# adi1 (Acireductone dioxygenase) in Schizosaccharomyces pombe

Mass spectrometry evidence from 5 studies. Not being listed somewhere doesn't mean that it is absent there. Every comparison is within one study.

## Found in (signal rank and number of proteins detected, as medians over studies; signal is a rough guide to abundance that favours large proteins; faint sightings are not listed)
* cultured cells — no. 1500 of 2400 (3 studies, 1300 to 1500)

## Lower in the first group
* Schizosaccharomyces pombe whole-cell lysates | phosphate-free medium for 8 h vs before starvation | 2x
* Schizosaccharomyces pombe whole-cell lysates | phosphate-free medium for 12 h vs before starvation | 2.7x
* Schizosaccharomyces pombe whole-cell lysates | phosphate-free medium for 24 h vs before starvation | 3.9x
* culture medium of Schizosaccharomyces pombe cells grown in defined synthetic medium for 12 h | phosphate starvation for 12 h vs phosphate-replete medium | 1.6x (n=3)